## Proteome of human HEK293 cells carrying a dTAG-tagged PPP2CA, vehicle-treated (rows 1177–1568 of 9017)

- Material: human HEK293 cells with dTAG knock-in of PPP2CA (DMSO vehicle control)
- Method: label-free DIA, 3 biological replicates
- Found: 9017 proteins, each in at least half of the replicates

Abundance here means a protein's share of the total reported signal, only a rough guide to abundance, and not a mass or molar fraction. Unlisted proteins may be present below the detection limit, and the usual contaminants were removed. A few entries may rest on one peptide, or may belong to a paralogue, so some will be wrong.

Gene name	Name	Amount (ppm)
TRA2A	Transformer-2 protein homolog alpha	110
GOT1	Aspartate aminotransferase, cytoplasmic	110
USP7	Ubiquitin carboxyl-terminal hydrolase 7	110
CDIPT	CDP-diacylglycerol--inositol 3-phosphatidyltransferase	110
ASXL2	Putative Polycomb group protein ASXL2	110
RAD21	Double-strand-break repair protein rad21 homolog	110
AGK	Acylglycerol kinase, mitochondrial	110
CAB39	Calcium-binding protein 39	110
PRRC2C	Protein PRRC2C	110
ZMPSTE24	CAAX prenyl protease 1 homolog	110
PRPF3	U4/U6 small nuclear ribonucleoprotein Prp3	110
KPNA5/KPNA6	Importin subunit alpha-6	110
MSH2	DNA mismatch repair protein Msh2	110
CSNK2A1	Casein kinase II subunit alpha	110
TIMM8A	Mitochondrial import inner membrane translocase subunit Tim8 A	110
LONP1	Lon protease homolog, mitochondrial	110
LUC7L3	Luc7-like protein 3	110
LANCL1	Glutathione S-transferase LANCL1	110
PEPD	Xaa-Pro dipeptidase	110
MAPK12/MAPK14/MAPK8/…	Mitogen-activated protein kinase 12	110
POLR2B	DNA-directed RNA polymerase II subunit RPB2	110
ATP6V1E1	V-type proton ATPase subunit E 1	110
COPS6	COP9 signalosome complex subunit 6	110
MTHFD2	Bifunctional methylenetetrahydrofolate dehydrogenase/cyclohydrolase, mitochondrial	110
PCNP	PEST proteolytic signal-containing nuclear protein	110
UBXN1	UBX domain-containing protein 1	110
RDX	Radixin	110
AP2A1/AP2A2	AP-2 complex subunit alpha-1	110
NDUFS3	NADH dehydrogenase [ubiquinone] iron-sulfur protein 3, mitochondrial	110
NIP7	60S ribosome subunit biogenesis protein NIP7 homolog	110
TCEA1	Transcription elongation factor A protein 1	110
ATP5MF	ATP synthase F(0) complex subunit f, mitochondrial	110
SPCS2	Signal peptidase complex subunit 2	110
NT5DC1	5'-nucleotidase domain-containing protein 1	110
CPOX	Oxygen-dependent coproporphyrinogen-III oxidase, mitochondrial	110
CZIB	CXXC motif containing zinc binding protein	110
TPP2	Tripeptidyl-peptidase 2	110
ENOPH1	Enolase-phosphatase E1	110
TOMM34	Mitochondrial import receptor subunit TOM34	110
ERH	Enhancer of rudimentary homolog	110
CPSF7	Cleavage and polyadenylation specificity factor subunit 7	110
DSP	Desmoplakin	110
BCAT1	Branched-chain-amino-acid aminotransferase, cytosolic	110
NDUFA11	NADH dehydrogenase [ubiquinone] 1 alpha subcomplex subunit 11	110
APEH	Acylamino-acid-releasing enzyme	110
MRPS34	Small ribosomal subunit protein mS34	110
LAP3	Cytosol aminopeptidase	110
AHCYL1/AHCYL2	S-adenosylhomocysteine hydrolase-like protein 1	110
SURF4	Surfeit locus protein 4	110
MAGED2	Melanoma-associated antigen D2	110
SUCLG1	Succinate--CoA ligase [ADP/GDP-forming] subunit alpha, mitochondrial	110
ANXA7	Annexin A7	110
TKTL2	Transketolase-like protein 2	110
IGF2BP2	Insulin-like growth factor 2 mRNA-binding protein 2	110
PTMS	Parathymosin	110
ADI1	Acireductone dioxygenase	110
PRPF31	U4/U6 small nuclear ribonucleoprotein Prp31	110
TSR1	Pre-rRNA-processing protein TSR1 homolog	110
SRP72	Signal recognition particle subunit SRP72	110
LSM2	U6 snRNA-associated Sm-like protein LSm2	110
COA7	Cytochrome c oxidase assembly factor 7	110
LARP1	La-related protein 1	110
NAPA	Alpha-soluble NSF attachment protein	110
UQCRFS1	Cytochrome b-c1 complex subunit Rieske, mitochondrial	110
TXLNA	Alpha-taxilin	110
EXOSC6	Exosome complex component MTR3	110
DNMT1	DNA (cytosine-5)-methyltransferase 1	100
IQGAP1	Ras GTPase-activating-like protein IQGAP1	100
ZC3H15	Zinc finger CCCH domain-containing protein 15	100
BYSL	Bystin	100
ZRANB2	Zinc finger Ran-binding domain-containing protein 2	100
HDDC2	5'-deoxynucleotidase HDDC2	100
MAPK3	Mitogen-activated protein kinase 3	100
RPL28	Large ribosomal subunit protein eL28	100
CLPP	ATP-dependent Clp protease proteolytic subunit, mitochondrial	100
PAPSS1	Bifunctional 3'-phosphoadenosine 5'-phosphosulfate synthase 1	100
PREB	Guanine nucleotide-exchange factor SEC12	100
LASP1	LIM and SH3 domain protein 1	100
WBP11	WW domain-binding protein 11	100
SMCHD1	Structural maintenance of chromosomes flexible hinge domain-containing protein 1	100
CLUH	Clustered mitochondria protein homolog	100
UBTF	Nucleolar transcription factor 1	100
TMED4	Transmembrane emp24 domain-containing protein 4	100
MANF	Mesencephalic astrocyte-derived neurotrophic factor	100
ELAC2	Zinc phosphodiesterase ELAC protein 2	100
PPP4C	Serine/threonine-protein phosphatase 4 catalytic subunit	100
ANXA1	Annexin A1	100
S100A11	Protein S100-A11	100
WDR3	WD repeat-containing protein 3	100
KRT18	Keratin, type I cytoskeletal 18	100
SACM1L	Phosphatidylinositol-3-phosphatase SAC1	100
NUP205	Nuclear pore complex protein Nup205	100
PELP1	Proline-, glutamic acid- and leucine-rich protein 1	100
SELENBP1	Methanethiol oxidase	100
MAT2B	Methionine adenosyltransferase 2 subunit beta	100
TXNRD1	Thioredoxin reductase 1, cytoplasmic	100
CHD3/CHD4	Chromodomain-helicase-DNA-binding protein 3	100
ACTR1A	Alpha-centractin	100
RANBP3	Ran-binding protein 3	100
GPX4	Phospholipid hydroperoxide glutathione peroxidase GPX4	100
AK1	Adenylate kinase isoenzyme 1	100
NIFK	MKI67 FHA domain-interacting nucleolar phosphoprotein	100
MTAP	S-methyl-5'-thioadenosine phosphorylase	100
RCL1	RNA 3'-terminal phosphate cyclase-like protein	100
PSMD7	26S proteasome non-ATPase regulatory subunit 7	100
ZNF326	DBIRD complex subunit ZNF326	100
HLA-A/HLA-B/HLA-E/…	HLA class I histocompatibility antigen, A alpha chain	100
ECHS1	Enoyl-CoA hydratase, mitochondrial	100
EML4	Echinoderm microtubule-associated protein-like 4	100
PFKP	ATP-dependent 6-phosphofructokinase, platelet type	100
RABL6	Rab-like protein 6	100
ADSL	Adenylosuccinate lyase	100
CKAP5	Cytoskeleton-associated protein 5	100
TP53	Cellular tumor antigen p53	100
PSMD9	26S proteasome non-ATPase regulatory subunit 9	99
PFKM	ATP-dependent 6-phosphofructokinase, muscle type	99
DDX47	Probable ATP-dependent RNA helicase DDX47	99
TRIR	Telomerase RNA component interacting RNase	99
RFC4	Replication factor C subunit 4	99
PHF6	PHD finger protein 6	99
RAP1B	Ras-related protein Rap-1b	99
SNX12	Sorting nexin-12	99
SCAMP3	Secretory carrier-associated membrane protein 3	99
AP2M1	AP-2 complex subunit mu	99
COPS4	COP9 signalosome complex subunit 4	99
CASP6	Caspase-6	99
SNX9	Sorting nexin-9	99
AKR7A2	Aflatoxin B1 aldehyde reductase member 2	99
CREBZF	CREB/ATF bZIP transcription factor	98
SCARB2	Lysosome membrane protein 2	98
PCYOX1	Prenylcysteine oxidase 1	98
TOMM22	Mitochondrial import receptor subunit TOM22 homolog	98
BPNT1	3'(2'),5'-bisphosphate nucleotidase 1	98
NOC4L	Nucleolar complex protein 4 homolog	98
DNM1L	Dynamin-1-like protein	98
ANKRD11	Ankyrin repeat domain-containing protein 11	98
TMED9	Transmembrane emp24 domain-containing protein 9	98
OXSR1	Serine/threonine-protein kinase OSR1	98
ACOT13	Acyl-coenzyme A thioesterase 13	98
PRRC2A	Protein PRRC2A	98
MAP1LC3B/MAP1LC3B2	Microtubule-associated protein 1 light chain 3 beta	98
CIRBP	Cold-inducible RNA-binding protein	98
DIAPH1	Protein diaphanous homolog 1	98
LYAR	Cell growth-regulating nucleolar protein	97
GNL2	Nucleolar GTP-binding protein 2	97
DHFR	Dihydrofolate reductase	97
CARS1	Cysteine--tRNA ligase, cytoplasmic	97
IPO9	Importin-9	97
METTL2B	tRNA N(3)-cytidine methyltransferase METTL2B	97
SMU1	WD40 repeat-containing protein SMU1	97
C7orf50		97
APMAP	Adipocyte plasma membrane-associated protein	97
NOL7	U3 small nucleolar RNA-associated protein NOL7	97
NSDHL	Sterol-4-alpha-carboxylate 3-dehydrogenase, decarboxylating	97
PM20D2	Xaa-Arg dipeptidase	97
SNX27	Sorting nexin-27	97
DCTN1	Dynactin subunit 1	97
ABCD3	ATP-binding cassette sub-family D member 3	97
BCCIP	BRCA2 and CDKN1A-interacting protein	97
AP3D1	AP-3 complex subunit delta-1	97
COX17	Cytochrome c oxidase copper chaperone	97
RHEB	GTP-binding protein Rheb	96
BAZ1B	Tyrosine-protein kinase BAZ1B	96
CMSS1	Protein CMSS1	96
CD47	Leukocyte surface antigen CD47	96
OSTF1	Osteoclast-stimulating factor 1	96
MTHFD1L	Monofunctional C1-tetrahydrofolate synthase, mitochondrial	96
CTH	Cystathionine gamma-lyase	96
RAI14	Ankycorbin	96
KIFC1	Kinesin-like protein KIFC1	96
SCAF4/SCAF8	SR-related and CTD-associated factor 4	95
SRP19	Signal recognition particle 19 kDa protein	95
MPZL1	Myelin protein zero-like protein 1	95
UBE2S	Ubiquitin-conjugating enzyme E2 S	95
UBE2D1/UBE2D2/UBE2D3/…	Ubiquitin-conjugating enzyme E2 D1	95
SYAP1	Synapse-associated protein 1	95
GNL3L	Guanine nucleotide-binding protein-like 3-like protein	95
CALCOCO2	Calcium-binding and coiled-coil domain-containing protein 2	95
RRP15	RRP15-like protein	95
SLC25A12/SLC25A13	Electrogenic aspartate/glutamate antiporter SLC25A12, mitochondrial	95
LSM6	U6 snRNA-associated Sm-like protein LSm6	94
PDCD4	Programmed cell death protein 4	94
LRATD2	Protein LRATD2	94
MRPS28	Small ribosomal subunit protein bS1m	94
HRAS	GTPase HRas	94
PTRH2	Peptidyl-tRNA hydrolase 2, mitochondrial	94
DDX42	ATP-dependent RNA helicase DDX42	94
NDUFS8	NADH dehydrogenase [ubiquinone] iron-sulfur protein 8, mitochondrial	94
BLVRB	Flavin reductase (NADPH)	94
IDE	Insulin-degrading enzyme	94
PDXK	Pyridoxal kinase	94
HSPA14	Heat shock 70 kDa protein 14	93
GFPT1	Glutamine--fructose-6-phosphate aminotransferase [isomerizing] 1	93
RAVER1	Ribonucleoprotein PTB-binding 1	93
TRMT10C	tRNA methyltransferase 10 homolog C	93
STK26	Serine/threonine-protein kinase 26	93
NCAPD2	Condensin complex subunit 1	93
MOB4	MOB-like protein phocein	93
SULT1A1	Sulfotransferase 1A1	93
PES1	Pescadillo homolog	93
SASS6	Spindle assembly abnormal protein 6 homolog	93
MYCBP	c-Myc-binding protein	93
FGFR1	Fibroblast growth factor receptor 1	93
COA6	Cytochrome c oxidase assembly factor 6 homolog	93
TMEM97	Sigma intracellular receptor 2	92
CISD2	CDGSH iron-sulfur domain-containing protein 2	92
EIPR1	EARP and GARP complex-interacting protein 1	92
SEC11A	Signal peptidase complex catalytic subunit SEC11A	92
PPP6R3	Serine/threonine-protein phosphatase 6 regulatory subunit 3	92
PLD3	5'-3' exonuclease PLD3	92
SMS	Spermine synthase	92
TPR	Nucleoprotein TPR	92
NUMA1	Nuclear mitotic apparatus protein 1	92
MIX23	Protein MIX23	92
COPE	Coatomer subunit epsilon	92
BAG6	Large proline-rich protein BAG6	91
USP10	Ubiquitin carboxyl-terminal hydrolase 10	91
SLC25A22	Mitochondrial glutamate carrier 1	91
GFM1	Elongation factor G, mitochondrial	91
OSGEP	tRNA N6-adenosine threonylcarbamoyltransferase	91
LUC7L/LUC7L2	Putative RNA-binding protein Luc7-like 1	91
CASP3	Caspase-3	91
KLC1/KLC2/KLC4	Kinesin light chain 1	91
DDX54	ATP-dependent RNA helicase DDX54	91
SORD	Sorbitol dehydrogenase	91
DDX23	Probable ATP-dependent RNA helicase DDX23	91
UCHL3	Ubiquitin carboxyl-terminal hydrolase isozyme L3	91
VAMP2/VAMP3	Vesicle-associated membrane protein 2	91
ACO2	Aconitate hydratase, mitochondrial	91
PEG10	Retrotransposon-derived protein PEG10	91
NCLN	BOS complex subunit NCLN	91
KIFBP	KIF-binding protein	91
UBA6	Ubiquitin-like modifier-activating enzyme 6	90
UQCRC1	Cytochrome b-c1 complex subunit 1, mitochondrial	90
DDX27	Probable ATP-dependent RNA helicase DDX27	90
RFC2	Replication factor C subunit 2	90
GPD1L	Glycerol-3-phosphate dehydrogenase 1-like protein	90
C11orf98	Uncharacterized protein C11orf98	90
REXO2	Oligoribonuclease, mitochondrial	90
BCAP31	B-cell receptor-associated protein 31	90
FASTKD2	FAST kinase domain-containing protein 2, mitochondrial	90
SEC24C	Protein transport protein Sec24C	90
TMEM43	Transmembrane protein 43	90
RFK	Riboflavin kinase	90
CNDP2	Cytosolic non-specific dipeptidase	90
DHCR7	7-dehydrocholesterol reductase	90
PDE12	2',5'-phosphodiesterase 12	89
DYNLRB1	Dynein light chain roadblock-type 1	89
PPT1	Palmitoyl-protein thioesterase 1	89
CD81	CD81 antigen	89
TRMT112	Multifunctional methyltransferase subunit TRM112-like protein	89
CYP51A1	Lanosterol 14-alpha demethylase	89
NCAPG	Condensin complex subunit 3	89
LIN7C	Protein lin-7 homolog C	88
NDUFS2	NADH dehydrogenase [ubiquinone] iron-sulfur protein 2, mitochondrial	88
PNPT1	Polyribonucleotide nucleotidyltransferase 1, mitochondrial	88
RTCA	RNA 3'-terminal phosphate cyclase	88
THOC2	THO complex subunit 2	88
PSMG1	Proteasome assembly chaperone 1	88
RBM5	RNA-binding protein 5	88
HMGA1	High mobility group protein HMG-I/HMG-Y	88
EDC3	Enhancer of mRNA-decapping protein 3	88
ZC3H7B	Zinc finger CCCH domain-containing protein 7B	88
NAE1	NEDD8-activating enzyme E1 regulatory subunit	88
SMN1	Survival motor neuron protein	88
ARL8B	ADP-ribosylation factor-like protein 8B	88
LTV1	Protein LTV1 homolog	88
NRDC	Nardilysin	88
ERI3	ERI1 exoribonuclease 3	88
NCDN	Neurochondrin	88
FAM50A	Protein FAM50A	88
NOC3L	Nucleolar complex protein 3 homolog	88
DAP3	Small ribosomal subunit protein mS29	87
NUP62	Nuclear pore glycoprotein p62	87
NUP107	Nuclear pore complex protein Nup107	87
MYO19	Unconventional myosin-XIX	87
UHRF1	E3 ubiquitin-protein ligase UHRF1	87
PPME1	Protein phosphatase methylesterase 1	87
RPP30	Ribonuclease P protein subunit p30	87
DNM2	Dynamin-2	87
DPP3	Dipeptidyl peptidase 3	87
ADRM1	Proteasomal ubiquitin receptor ADRM1	87
LETM1	Mitochondrial proton/calcium exchanger protein	87
PWP2	Periodic tryptophan protein 2 homolog	87
GCSH	Glycine cleavage system H protein, mitochondrial	87
CRYZ	Quinone oxidoreductase	87
PSME2	Proteasome activator complex subunit 2	87
ZC3H11A	Zinc finger CCCH domain-containing protein 11A	87
ASB6	Ankyrin repeat and SOCS box protein 6	86
WDR5	WD repeat-containing protein 5	86
SMARCA4	SWI/SNF-related matrix-associated actin-dependent regulator of chromatin subfamily A member 4	86
DCUN1D4/DCUN1D5	DCN1-like protein 4	86
CHCHD3	MICOS complex subunit MIC19	86
ABCF2	ATP-binding cassette sub-family F member 2	86
RNASEH2A	Ribonuclease H2 subunit A	86
NDUFS7	NADH dehydrogenase [ubiquinone] iron-sulfur protein 7, mitochondrial	86
E2F3	Transcription factor E2F3	86
OGT	UDP-N-acetylglucosamine--peptide N-acetylglucosaminyltransferase 110 kDa subunit	86
NOP16	Nucleolar protein 16	86
NUP54	Nucleoporin p54	86
GNPNAT1	Glucosamine 6-phosphate N-acetyltransferase	85
SRRM1	Serine/arginine repetitive matrix protein 1	85
METTL1	tRNA (guanine-N(7)-)-methyltransferase	85
SDCBP	Syntenin-1	85
SUCLG2	Succinate--CoA ligase [GDP-forming] subunit beta, mitochondrial	85
SCFD1	Sec1 family domain-containing protein 1	85
BAX	Apoptosis regulator BAX	85
HSBP1	Heat shock factor-binding protein 1	85
TRMT1	tRNA (guanine(26)-N(2))-dimethyltransferase	85
DDX46	Probable ATP-dependent RNA helicase DDX46	85
DNAJB1	DnaJ homolog subfamily B member 1	85
POLD1	DNA polymerase delta catalytic subunit	85
AGPS	Alkyldihydroxyacetonephosphate synthase, peroxisomal	85
ARPC1A	Actin-related protein 2/3 complex subunit 1A	85
PGM1	Phosphoglucomutase-1	85
TIMM44	Mitochondrial import inner membrane translocase subunit TIM44	85
ATAD1	Outer mitochondrial transmembrane helix translocase	84
PPIL4	Peptidyl-prolyl cis-trans isomerase-like 4	84
DERL1	Derlin-1	84
DNAJA2	DnaJ homolog subfamily A member 2	84
NUP37	Nucleoporin Nup37	84
NUP160	Nuclear pore complex protein Nup160	84
STAU1	Double-stranded RNA-binding protein Staufen homolog 1	84
WDR18	WD repeat-containing protein 18	84
SCCPDH	Saccharopine dehydrogenase-like oxidoreductase	84
CLPX	ATP-dependent clpX-like chaperone, mitochondrial	84
PMM2	Phosphomannomutase 2	84
ACACA	Acetyl-CoA carboxylase 1	84
ARL8A/ARL8B	ADP-ribosylation factor-like protein 8A	84
HEXB	Beta-hexosaminidase subunit beta	84
GNG12	Guanine nucleotide-binding protein G(I)/G(S)/G(O) subunit gamma-12	84
ATOX1	Copper transport protein ATOX1	84
SMAD1/SMAD2/SMAD3/…	Mothers against decapentaplegic homolog 1	84
EIF2AK2	Interferon-induced, double-stranded RNA-activated protein kinase	83
ADK	Adenosine kinase	83
SUGT1	Protein SGT1 homolog	83
EMD	Emerin	83
CRTAP	Cartilage-associated protein	83
RBM12	RNA-binding protein 12	83
PPP2R2A	Serine/threonine-protein phosphatase 2A 55 kDa regulatory subunit B alpha isoform	83
PDCD11	Protein RRP5 homolog	83
TBRG4	FAST kinase domain-containing protein 4	83
AKAP12	A-kinase anchor protein 12	83
ALDH1B1	Aldehyde dehydrogenase X, mitochondrial	83
DYNLT1	Dynein light chain Tctex-type 1	83
ANXA11	Annexin A11	83
TRIP6	Thyroid receptor-interacting protein 6	83
COASY	Bifunctional coenzyme A synthase	83
GNPDA1	Glucosamine-6-phosphate deaminase 1	83
LIN7A/LIN7C	Protein lin-7 homolog A	83
VPS25	Vacuolar protein-sorting-associated protein 25	83
EIF2B4	Translation initiation factor eIF2B subunit delta	82
DCTN3	Dynactin subunit 3	82
ISOC2	Isochorismatase domain-containing protein 2	82
ARPC1B	Actin-related protein 2/3 complex subunit 1B	82
RAD51C	DNA repair protein RAD51 homolog 3	82
PNO1	RNA-binding protein PNO1	82
KYAT3	Kynurenine--oxoglutarate transaminase 3	82
DPYSL2	Dihydropyrimidinase-related protein 2	82
THOP1	Thimet oligopeptidase	82
HMOX2	Heme oxygenase 2	82
CCAR1	Cell division cycle and apoptosis regulator protein 1	82
TNPO3	Transportin-3	82
CUL3	Cullin-3	82
GATAD2B	Transcriptional repressor p66-beta	82
PPID	Peptidyl-prolyl cis-trans isomerase D	82
SMARCA2/SMARCA4	SWI/SNF-related matrix-associated actin-dependent regulator of chromatin subfamily A member 2	82
FTSJ3	pre-rRNA 2'-O-ribose RNA methyltransferase FTSJ3	81
PPIG	Peptidyl-prolyl cis-trans isomerase G	81
MRPS22	Small ribosomal subunit protein mS22	81
RBM17	Splicing factor 45	81
STX7	Syntaxin-7	81
EIF2A	Eukaryotic translation initiation factor 2A	81
PDS5A	Sister chromatid cohesion protein PDS5 homolog A	81
HLA-G	HLA class I histocompatibility antigen, alpha chain G	81
XRCC1	DNA repair protein XRCC1	81
WDR36	WD repeat-containing protein 36	81
USP39	Ubiquitin carboxyl-terminal hydrolase 39	81
PRPSAP1/PRPSAP2	Phosphoribosyl pyrophosphate synthase-associated protein 1	81
MAT1A/MAT2A	S-adenosylmethionine synthase isoform type-1	80
PDLIM5	PDZ and LIM domain protein 5	80
MRPS18B	Small ribosomal subunit protein mS40	80
AP2B1	AP-2 complex subunit beta	80
RTN3	Reticulon-3	80
SMC4	Structural maintenance of chromosomes protein 4	80
CLTB	Clathrin light chain B	80
SSBP1	Single-stranded DNA-binding protein, mitochondrial	80
TBL3	Transducin beta-like protein 3	80
SH3GL1	Endophilin-A2	80
PLIN3	Perilipin-3	80
TWF2	Twinfilin-2	80
AP2S1	AP-2 complex subunit sigma	80